== Uncharacterized acyl--CoA ligase YhfT (yhfT) in Bacillus subtilis ==

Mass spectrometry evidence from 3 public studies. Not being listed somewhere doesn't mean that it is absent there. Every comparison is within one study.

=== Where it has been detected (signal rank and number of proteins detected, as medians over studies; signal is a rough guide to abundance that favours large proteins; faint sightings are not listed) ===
pellicle biofilm [no. 890 of 2500 (1 study)]
cultured cells [no. 1000 of 1600 (1 study)]

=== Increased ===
Bacillus subtilis PY79 cells with clean deletion of rsbRA-rsbS and all other stressosome components | 3% ethanol (60 min) vs untreated, in stressosome deletion strain | 2.3-fold (n=3)

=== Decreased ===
pellicle biofilm of Bacillus subtilis NCIB 3610 | 32 h vs 8 h of biofilm growth | 1.9-fold (n=3)